## Macaca fascicularis EPB41L2 Erythrocyte membrane protein band 4.1 like 2

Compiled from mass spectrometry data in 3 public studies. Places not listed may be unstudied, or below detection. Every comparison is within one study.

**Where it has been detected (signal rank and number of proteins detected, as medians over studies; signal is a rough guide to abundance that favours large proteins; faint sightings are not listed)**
* spinal cord	rank 120 of 5200 (1 study)
* cerebral cortex	rank 210 of 5300 (1 study)
* liver	rank 2500 of 4300 (1 study)

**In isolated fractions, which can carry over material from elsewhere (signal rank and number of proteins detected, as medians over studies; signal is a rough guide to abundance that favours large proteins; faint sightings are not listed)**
* cerebral cortex, synaptosomes	rank 490 of 7900 (1 study)